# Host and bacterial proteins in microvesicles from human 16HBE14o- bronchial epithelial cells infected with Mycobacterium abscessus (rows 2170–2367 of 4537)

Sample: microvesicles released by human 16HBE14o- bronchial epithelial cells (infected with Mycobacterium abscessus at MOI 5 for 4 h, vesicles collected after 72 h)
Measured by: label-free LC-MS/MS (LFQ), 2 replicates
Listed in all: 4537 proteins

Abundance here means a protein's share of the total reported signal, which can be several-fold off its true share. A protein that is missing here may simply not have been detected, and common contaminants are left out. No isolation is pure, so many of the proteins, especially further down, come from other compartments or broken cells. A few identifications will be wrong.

| symbol | protein name | organism | share (ppm) | detected in | usual location |
| --- | --- | --- | --- | --- | --- |
| ATP2B1 | Plasma membrane calcium-transporting ATPase 1 | Homo sapiens | 63 | 2/2 | cell membrane and basolateral cell membrane |
| panC | Pantothenate synthetase | Mycobacteroides abscessus | 63 | 2/2 |  |
| SCAMP3 | Secretory carrier-associated membrane protein 3 | Homo sapiens | 63 | 2/2 | membrane |
| GNL1 | Guanine nucleotide-binding protein-like 1 | Homo sapiens | 63 | 2/2 |  |
| PAFAH1B2 | Platelet-activating factor acetylhydrolase IB subunit alpha2 | Homo sapiens | 63 | 2/2 | cytoplasm |
| MAB_1659c | sulfate adenylyltransferase | Mycobacteroides abscessus | 63 | 2/2 |  |
| EIF2A | Eukaryotic translation initiation factor 2A | Homo sapiens | 63 | 2/2 |  |
| MAB_2122 | Peptide synthetase MbtE | Mycobacteroides abscessus | 63 | 2/2 |  |
| MAB_3485 | Histidinol-phosphatase | Mycobacteroides abscessus | 63 | 2/2 |  |
| MAB_3748 | Luciferase-like oxidoreductase | Mycobacteroides abscessus | 63 | 2/2 |  |
| MEAK7 | MTOR-associated protein MEAK7 | Homo sapiens | 63 | 2/2 | membrane and cytoplasm |
| MAB_3534 | Possible phosphoglycerate mutase EntD | Mycobacteroides abscessus | 63 | 2/2 |  |
| MAB_4574c | Probable transcriptional regulator, TetR family | Mycobacteroides abscessus | 62 | 2/2 |  |
| MAB_4587c | Putative S-adenosyl-L-methionine-dependent methyltransferase MAB_4587c | Mycobacteroides abscessus | 62 | 2/2 |  |
| SUPT5H | Transcription elongation factor SPT5 | Homo sapiens | 62 | 2/2 | nucleus |
| MAB_4291 | Proline rich protein | Mycobacteroides abscessus | 62 | 2/2 |  |
| MOB1A/MOB1B | MOB kinase activator 1A | Homo sapiens | 62 | 2/2 |  |
| RAD50 | DNA repair protein RAD50 | Homo sapiens | 62 | 2/2 | nucleus and chromosome |
| NDUFAB1 | Acyl carrier protein, mitochondrial | Homo sapiens | 62 | 1/2 | mitochondrion |
| NCBP1 | Nuclear cap-binding protein subunit 1 | Homo sapiens | 62 | 2/2 | nucleus and cytoplasm |
| NUCB1 | Nucleobindin-1 | Homo sapiens | 62 | 2/2 | Golgi and cytoplasm |
| MAB_4693 | Probable cytochrome P450 | Mycobacteroides abscessus | 62 | 2/2 |  |
| EPS8L2 | Epidermal growth factor receptor kinase substrate 8-like protein 2 | Homo sapiens | 62 | 2/2 | cytoplasm and cell projection |
| CBX5 | Chromobox protein homolog 5 | Homo sapiens | 62 | 2/2 | nucleus and chromosome |
| STT3B | Dolichyl-diphosphooligosaccharide--protein glycosyltransferase subunit STT3B | Homo sapiens | 62 | 2/2 | endoplasmic reticulum |
| MAB_3405 | Short chain dehydrogenase/reductase | Mycobacteroides abscessus | 62 | 2/2 |  |
| LSR | Lipolysis-stimulated lipoprotein receptor | Homo sapiens | 62 | 2/2 | cell membrane and cell junction |
| MAB_3028 | RNA polymerase sigma factor | Mycobacteroides abscessus | 62 | 2/2 |  |
| SERPINE1 | Plasminogen activator inhibitor 1 | Homo sapiens | 62 | 2/2 | secreted |
| ADAM10 | Disintegrin and metalloproteinase domain-containing protein 10 | Homo sapiens | 62 | 2/2 | cell membrane and Golgi |
| MAB_3852c | Transcriptional regulator, TetR family | Mycobacteroides abscessus | 62 | 2/2 |  |
| SLIRP | SRA stem-loop-interacting RNA-binding protein, mitochondrial | Homo sapiens | 62 | 2/2 | mitochondrion and nucleus |
| MAB_1895c | PPE family protein | Mycobacteroides abscessus | 62 | 2/2 |  |
| NFKB1 | Nuclear factor NF-kappa-B p105 subunit | Homo sapiens | 62 | 2/2 | cytoplasm and nucleus |
| IFI35 | Interferon-induced 35 kDa protein | Homo sapiens | 62 | 2/2 | cytoplasm and nucleus |
| AHCYL1 | S-adenosylhomocysteine hydrolase-like protein 1 | Homo sapiens | 62 | 2/2 | endoplasmic reticulum and cytoplasm |
| PDHB | Pyruvate dehydrogenase E1 component subunit beta, mitochondrial | Homo sapiens | 62 | 2/2 | mitochondrion |
| HADH | Hydroxyacyl-coenzyme A dehydrogenase, mitochondrial | Homo sapiens | 62 | 2/2 | mitochondrion |
| MAB_2746c | Cysteine desulfurase | Mycobacteroides abscessus | 62 | 2/2 |  |
| SUCLG2 | Succinate--CoA ligase [GDP-forming] subunit beta, mitochondrial | Homo sapiens | 62 | 2/2 | mitochondrion |
| ACBD3 | Golgi resident protein GCP60 | Homo sapiens | 62 | 2/2 | Golgi and mitochondrion |
| COPS3 | COP9 signalosome complex subunit 3 | Homo sapiens | 61 | 2/2 | cytoplasm and nucleus |
| MAB_4004c | Helix-turn-helix domain-containing protein | Mycobacteroides abscessus | 61 | 2/2 |  |
| MAB_4410c | PEP phosphonomutase and related enzymes | Mycobacteroides abscessus | 61 | 2/2 |  |
| ALPP/ALPG | Alkaline phosphatase, placental type | Homo sapiens | 61 | 2/2 | cell membrane |
| MESD | LRP chaperone MESD | Homo sapiens | 61 | 2/2 | endoplasmic reticulum |
| SAE1 | SUMO-activating enzyme subunit 1 | Homo sapiens | 61 | 2/2 | nucleus |
| MAB_4096c | Acyl-ACP thioesterase | Mycobacteroides abscessus | 61 | 2/2 |  |
| MAB_2891c | Acyl-CoA thioesterase 2 | Mycobacteroides abscessus | 61 | 2/2 |  |
| MAB_3354 | Probable acyl-[acyl-carrier protein] desaturase DesA1 | Mycobacteroides abscessus | 61 | 2/2 |  |
| MAB_1646c | Probable monooxygenase, FAD-binding | Mycobacteroides abscessus | 61 | 2/2 |  |
| MAB_3110 | Manganese transport regulator | Mycobacteroides abscessus | 61 | 2/2 |  |
| FLOT2 | Flotillin-2 | Homo sapiens | 61 | 2/2 | cell membrane and membrane |
| argC | N-acetyl-gamma-glutamyl-phosphate reductase | Mycobacteroides abscessus | 61 | 2/2 | cytoplasm |
| PPP6C | Serine/threonine-protein phosphatase 6 catalytic subunit | Homo sapiens | 61 | 2/2 | mitochondrion and cytoplasm |
| DYSF | Dysferlin | Homo sapiens | 61 | 2/2 | cell membrane and sarcolemma |
| MAB_2792c | Probable aldehyde dehydrogenase | Mycobacteroides abscessus | 61 | 2/2 |  |
| dnaX | DNA polymerase III subunit gamma/tau | Mycobacteroides abscessus | 61 | 2/2 |  |
| MYCBP | c-Myc-binding protein | Homo sapiens | 61 | 2/2 | cytoplasm and nucleus |
| TMEM87A | Transmembrane protein 87A | Homo sapiens | 61 | 2/2 | cell membrane and Golgi |
| SLC25A4 | ADP/ATP translocase 1 | Homo sapiens | 61 | 2/2 | mitochondrion and membrane |
| UQCR10 | Cytochrome b-c1 complex subunit 9 | Homo sapiens | 61 | 2/2 | mitochondrion |
| USP10 | Ubiquitin carboxyl-terminal hydrolase 10 | Homo sapiens | 61 | 2/2 | cytoplasm and nucleus |
| SOAT1 | Sterol O-acyltransferase 1 | Homo sapiens | 60 | 2/2 | endoplasmic reticulum |
| MAB_4107c | Glycosyltransferase GtfA | Mycobacteroides abscessus | 60 | 2/2 |  |
| AP2S1 | AP-2 complex subunit sigma | Homo sapiens | 60 | 2/2 | cell membrane and membrane |
| MAB_2548c | Methyltransferase domain-containing protein | Mycobacteroides abscessus | 60 | 2/2 |  |
| PPP1R7 | Protein phosphatase 1 regulatory subunit 7 | Homo sapiens | 60 | 2/2 | nucleus |
| MAB_0009 | DUF3558 domain-containing protein | Mycobacteroides abscessus | 60 | 2/2 |  |
| DERL1 | Derlin-1 | Homo sapiens | 60 | 2/2 | endoplasmic reticulum |
| MVD | Diphosphomevalonate decarboxylase | Homo sapiens | 60 | 2/2 | cytoplasm |
| HPRT1 | Hypoxanthine-guanine phosphoribosyltransferase | Homo sapiens | 60 | 2/2 | cytoplasm |
| CYFIP1 | Cytoplasmic FMR1-interacting protein 1 | Homo sapiens | 60 | 2/2 | cytoplasm and perinuclear region |
| IPO9 | Importin-9 | Homo sapiens | 60 | 2/2 | cytoplasm and nucleus |
| MAB_1615 | Low molecular weight antigen MTB12-like C-terminal domain-containing protein | Mycobacteroides abscessus | 60 | 2/2 |  |
| MAB_0178 | Hypothetical cutinase | Mycobacteroides abscessus | 60 | 2/2 |  |
| SRPK1 | SRSF protein kinase 1 | Homo sapiens | 60 | 2/2 | cytoplasm and nucleus |
| MAB_0587 | Probable acetamidase/formamidase | Mycobacteroides abscessus | 60 | 2/2 |  |
| MAB_1558c | Probable amidase | Mycobacteroides abscessus | 60 | 2/2 |  |
| SERPINB6 | Serpin B6 | Homo sapiens | 60 | 2/2 |  |
| hisG | ATP phosphoribosyltransferase | Mycobacteroides abscessus | 60 | 2/2 |  |
| EMC1 | ER membrane protein complex subunit 1 | Homo sapiens | 60 | 2/2 | endoplasmic reticulum |
| ATOX1 | Copper transport protein ATOX1 | Homo sapiens | 60 | 2/2 |  |
| NMI | N-myc-interactor | Homo sapiens | 60 | 2/2 | cytoplasm and nucleus |
| RECQL | ATP-dependent DNA helicase Q1 | Homo sapiens | 60 | 2/2 | nucleus |
| TWF2 | Twinfilin-2 | Homo sapiens | 60 | 2/2 | cytoplasm and cytoskeleton |
| MAB_1486c | Oxidoreductase | Mycobacteroides abscessus | 60 | 2/2 |  |
| DHX30 | ATP-dependent RNA helicase DHX30 | Homo sapiens | 60 | 1/2 | cytoplasm and mitochondrion |
| hisF | Imidazole glycerol phosphate synthase subunit HisF | Mycobacteroides abscessus | 60 | 2/2 | cytoplasm |
| MAB_4239 | Pyridoxamine 5'-phosphate oxidase | Mycobacteroides abscessus | 60 | 2/2 |  |
| RBBP4 | Histone-binding protein RBBP4 | Homo sapiens | 60 | 2/2 | nucleus and chromosome |
| COPS4 | COP9 signalosome complex subunit 4 | Homo sapiens | 60 | 2/2 | cytoplasm and nucleus |
| PPP2R2A | Serine/threonine-protein phosphatase 2A 55 kDa regulatory subunit B alpha isoform | Homo sapiens | 59 | 2/2 |  |
| MAB_2433 | Molybdenum ABC transporter ModA, periplasmic | Mycobacteroides abscessus | 59 | 2/2 |  |
| TSFM | Elongation factor Ts, mitochondrial | Homo sapiens | 59 | 2/2 | mitochondrion |
| MAB_1283c | Uncharacterized protein | Mycobacteroides abscessus | 59 | 2/2 |  |
| MAB_2249 | L-lysine N6-monooxygenase MbtG | Mycobacteroides abscessus | 59 | 2/2 |  |
| MAB_4112c | Glycosyltransferase GtfA | Mycobacteroides abscessus | 59 | 2/2 |  |
| SMARCA5 | SWI/SNF-related matrix-associated actin-dependent regulator of chromatin subfamily A member 5 | Homo sapiens | 59 | 2/2 | nucleus and chromosome |
| SLC30A7 | Zinc transporter 7 | Homo sapiens | 59 | 2/2 | Golgi and cytoplasmic vesicle |
| PSMD9 | 26S proteasome non-ATPase regulatory subunit 9 | Homo sapiens | 59 | 2/2 |  |
| MAB_0156c | Iron-sulfur cluster-binding protein, RIESKE family | Mycobacteroides abscessus | 59 | 2/2 |  |
| JPT2 | Jupiter microtubule associated homolog 2 | Homo sapiens | 59 | 2/2 | cytoplasm and nucleus |
| DERL2 | Derlin-2 | Homo sapiens | 59 | 2/2 | endoplasmic reticulum |
| CCN1 | CCN family member 1 | Homo sapiens | 59 | 2/2 | secreted |
| PAIP1 | Polyadenylate-binding protein-interacting protein 1 | Homo sapiens | 59 | 2/2 | cytoplasm |
| MAB_1256c | Lipid droplet-associated protein | Mycobacteroides abscessus | 59 | 2/2 |  |
| OSBP | Oxysterol-binding protein 1 | Homo sapiens | 59 | 2/2 | cytoplasm and cytosol |
| DCTN1 | Dynactin subunit 1 | Homo sapiens | 59 | 2/2 |  |
| trpE | Anthranilate synthase component 1 | Mycobacteroides abscessus | 59 | 2/2 |  |
| THRAP3 | Thyroid hormone receptor-associated protein 3 | Homo sapiens | 59 | 2/2 | nucleus and nucleoplasm |
| MAB_4172c | Possible siderophore-binding protein | Mycobacteroides abscessus | 59 | 2/2 |  |
| PNKP | Bifunctional polynucleotide phosphatase/kinase | Homo sapiens | 59 | 2/2 | nucleus and chromosome |
| SLC30A1 | Proton-coupled zinc antiporter SLC30A1 | Homo sapiens | 59 | 2/2 | cell membrane and basolateral cell membrane |
| MAOA | Amine oxidase [flavin-containing] A | Homo sapiens | 59 | 2/2 | mitochondrion |
| VPS18 | Vacuolar protein sorting-associated protein 18 homolog | Homo sapiens | 59 | 2/2 | late endosome membrane and lysosome |
| CD81 | CD81 antigen | Homo sapiens | 59 | 2/2 | cell membrane and basolateral cell membrane |
| NCAPG | Condensin complex subunit 3 | Homo sapiens | 59 | 2/2 | nucleus and cytoplasm |
| DBNL | Drebrin-like protein | Homo sapiens | 59 | 2/2 | cytoplasm and cytoskeleton |
| MAB_3823 | Pyridoxamine 5'-phosphate oxidase | Mycobacteroides abscessus | 59 | 2/2 |  |
| MAB_4916c | Dihydrolipoamide acetyltransferase component of pyruvate dehydrogenase complex | Mycobacteroides abscessus | 59 | 2/2 |  |
| MAB_4609c | Acyl-CoA dehydrogenase FadE | Mycobacteroides abscessus | 59 | 2/2 |  |
| MAB_2757 | Probable quinone reductase Qor | Mycobacteroides abscessus | 59 | 2/2 |  |
| MAB_1912c | VOC domain-containing protein | Mycobacteroides abscessus | 59 | 2/2 |  |
| SRP54 | Signal recognition particle subunit SRP54 | Homo sapiens | 58 | 2/2 | nucleus and cytoplasm |
| clpX | ATP-dependent Clp protease ATP-binding subunit ClpX | Mycobacteroides abscessus | 58 | 2/2 |  |
| SYNGR2 | Synaptogyrin-2 | Homo sapiens | 58 | 2/2 | cytoplasmic vesicle membrane and cytoplasmic vesicle |
| MAB_2356 | Tetratrico peptide repeat group 5 domain-containing protein | Mycobacteroides abscessus | 58 | 2/2 |  |
| MAB_3143c | uroporphyrinogen-III C-methyltransferase | Mycobacteroides abscessus | 58 | 2/2 |  |
| TYMS | Thymidylate synthase | Homo sapiens | 58 | 2/2 | nucleus and cytoplasm |
| GSDMD | Gasdermin-D | Homo sapiens | 58 | 2/2 | cytoplasm and cytosol |
| GRWD1 | Glutamate-rich WD repeat-containing protein 1 | Homo sapiens | 58 | 2/2 | nucleus and nucleolus |
| rsfS | Ribosomal silencing factor RsfS | Mycobacteroides abscessus | 58 | 2/2 |  |
| MAB_3408c | Maleylpyruvate isomerase family mycothiol-dependent enzyme | Mycobacteroides abscessus | 58 | 2/2 |  |
| MYBBP1A | Myb-binding protein 1A | Homo sapiens | 58 | 2/2 | cytoplasm and nucleus |
| PREP | Prolyl endopeptidase | Homo sapiens | 58 | 2/2 | cytoplasm |
| MAGOHB | Protein mago nashi homolog 2 | Homo sapiens | 58 | 2/2 | nucleus |
| CC2D1A | Coiled-coil and C2 domain-containing protein 1A | Homo sapiens | 58 | 2/2 | cytoplasm and nucleus |
| MAB_4901c | Penicillin-binding protein | Mycobacteroides abscessus | 58 | 2/2 |  |
| OGDH | 2-oxoglutarate dehydrogenase complex component E1 | Homo sapiens | 58 | 2/2 | mitochondrion and nucleus |
| MAB_3756c | FtsK/SpoIIIE family protein | Mycobacteroides abscessus | 58 | 2/2 |  |
| MAB_0618 | Probable lipid transfer protein or keto acyl-CoA thiolase Ltp2 | Mycobacteroides abscessus | 58 | 2/2 |  |
| NDUFB9 | NADH dehydrogenase [ubiquinone] 1 beta subcomplex subunit 9 | Homo sapiens | 58 | 2/2 | mitochondrion |
| YAP1 | Transcriptional coactivator YAP1 | Homo sapiens | 58 | 2/2 | cytoplasm and nucleus |
| leuC | 3-isopropylmalate dehydratase large subunit | Mycobacteroides abscessus | 58 | 2/2 |  |
| QDPR | Dihydropteridine reductase | Homo sapiens | 58 | 2/2 |  |
| MYADM | Myeloid-associated differentiation marker | Homo sapiens | 58 | 2/2 | membrane |
| MAB_3810 | Hydrolase, alpha/beta fold | Mycobacteroides abscessus | 58 | 2/2 |  |
| CERS2 | Ceramide synthase 2 | Homo sapiens | 58 | 2/2 | endoplasmic reticulum |
| RPS6KA1 | Ribosomal protein S6 kinase alpha-1 | Homo sapiens | 58 | 2/2 | nucleus and cytoplasm |
| CFL2 | Cofilin-2 | Homo sapiens | 57 | 2/2 | nucleus and cytoplasm |
| HSD17B12 | Very-long-chain 3-oxoacyl-CoA reductase | Homo sapiens | 57 | 2/2 | endoplasmic reticulum |
| tyrS | Tyrosine--tRNA ligase | Mycobacteroides abscessus | 57 | 2/2 |  |
| GFM1 | Elongation factor G, mitochondrial | Homo sapiens | 57 | 2/2 | mitochondrion |
| MMUT | Methylmalonyl-CoA mutase, mitochondrial | Homo sapiens | 57 | 2/2 | mitochondrion and cytoplasm |
| CD63 | CD63 antigen | Homo sapiens | 57 | 2/2 | cell membrane and lysosome |
| H1-10 | Histone H1.10 | Homo sapiens | 57 | 2/2 | nucleus and chromosome |
| BAIAP2 | BAR/IMD domain-containing adapter protein 2 | Homo sapiens | 57 | 2/2 | cytoplasm and membrane |
| MAB_3225 | Lipoprotein LppW | Mycobacteroides abscessus | 57 | 2/2 |  |
| hemC | Porphobilinogen deaminase | Mycobacteroides abscessus | 57 | 2/2 |  |
| MYO1D | Unconventional myosin-Id | Homo sapiens | 57 | 2/2 | cytoplasm and perikaryon |
| MAB_4159 | Probable acyl-CoA dehydrogenase | Mycobacteroides abscessus | 57 | 2/2 |  |
| HDAC1 | Histone deacetylase 1 | Homo sapiens | 57 | 2/2 | nucleus |
| AP1S1 | AP-1 complex subunit sigma-1A | Homo sapiens | 57 | 2/2 | Golgi and cytoplasmic vesicle membrane |
| TIMM9 | Mitochondrial import inner membrane translocase subunit Tim9 | Homo sapiens | 57 | 2/2 | mitochondrion |
| NUDT21 | Cleavage and polyadenylation specificity factor subunit 5 | Homo sapiens | 57 | 2/2 | nucleus and cytoplasm |
| MAB_4076 | Nitrilase/cyanide hydratase | Mycobacteroides abscessus | 57 | 2/2 |  |
| KLC2 | Kinesin light chain 2 | Homo sapiens | 57 | 2/2 | cytoplasm and cytoskeleton |
| MAB_4393 | Carboxyltransferase domain-containing protein | Mycobacteroides abscessus | 57 | 2/2 |  |
| NAXE | NAD(P)H-hydrate epimerase | Homo sapiens | 57 | 2/2 | mitochondrion and secreted |
| SF3B2 | Splicing factor 3B subunit 2 | Homo sapiens | 57 | 2/2 | nucleus |
| MAB_1366c | Iron-sulfur cluster carrier protein | Mycobacteroides abscessus | 57 | 2/2 |  |
| FLII | Protein flightless-1 homolog | Homo sapiens | 57 | 2/2 | nucleus and cytoplasm |
| THOC3 | THO complex subunit 3 | Homo sapiens | 57 | 2/2 | nucleus |
| MAB_4390 | ABC transporter, periplasmic substrate-binding | Mycobacteroides abscessus | 57 | 2/2 |  |
| PTRHD1 | Putative peptidyl-tRNA hydrolase PTRHD1 | Homo sapiens | 57 | 2/2 |  |
| CRKL | Crk-like protein | Homo sapiens | 57 | 2/2 |  |
| DHFR | Dihydrofolate reductase | Homo sapiens | 57 | 2/2 | mitochondrion and cytoplasm |
| UBE2L6 | Ubiquitin/ISG15-conjugating enzyme E2 L6 | Homo sapiens | 57 | 2/2 |  |
| NDUFA6 | NADH dehydrogenase [ubiquinone] 1 alpha subcomplex subunit 6 | Homo sapiens | 57 | 2/2 | mitochondrion |
| RFC2 | Replication factor C subunit 2 | Homo sapiens | 57 | 2/2 | nucleus |
| YKT6 | Synaptobrevin homolog YKT6 | Homo sapiens | 56 | 2/2 | cytoplasm and cytosol |
| STK10 | Serine/threonine-protein kinase 10 | Homo sapiens | 56 | 2/2 | cell membrane |
| MAB_2734c | AMIN-like domain-containing protein | Mycobacteroides abscessus | 56 | 2/2 |  |
| MAB_2317c | Phage shock protein A (IM30) | Mycobacteroides abscessus | 56 | 2/2 |  |
| NPLOC4 | Nuclear protein localization protein 4 homolog | Homo sapiens | 56 | 2/2 | cytoplasm and cytosol |
| PITPNB | Phosphatidylinositol transfer protein beta isoform | Homo sapiens | 56 | 2/2 | Golgi and endoplasmic reticulum |
| MTHFD2 | Bifunctional methylenetetrahydrofolate dehydrogenase/cyclohydrolase, mitochondrial | Homo sapiens | 56 | 2/2 | mitochondrion |
| MAB_3050 | ABC-type polar-amino-acid transporter | Mycobacteroides abscessus | 56 | 2/2 |  |
| MAB_0744 | Probable transcriptional regulatory protein | Mycobacteroides abscessus | 56 | 2/2 |  |
| DARS2 | Aspartate--tRNA ligase, mitochondrial | Homo sapiens | 56 | 2/2 | mitochondrion |
| MAB_0431c | Inhibition of morphological differentiation protein | Mycobacteroides abscessus | 56 | 2/2 |  |
| MAB_3533c | Cobyrinic acid a,c-diamide synthase | Mycobacteroides abscessus | 56 | 2/2 |  |
| CASP3 | Caspase-3 | Homo sapiens | 56 | 2/2 | cytoplasm |
| EMC2 | ER membrane protein complex subunit 2 | Homo sapiens | 56 | 2/2 | endoplasmic reticulum |
| PANX1 | Pannexin-1 | Homo sapiens | 56 | 2/2 | cell membrane and endoplasmic reticulum |
| RPE | Ribulose-phosphate 3-epimerase | Homo sapiens | 56 | 2/2 |  |
| MRPL49 | Large ribosomal subunit protein mL49 | Homo sapiens | 56 | 2/2 | mitochondrion |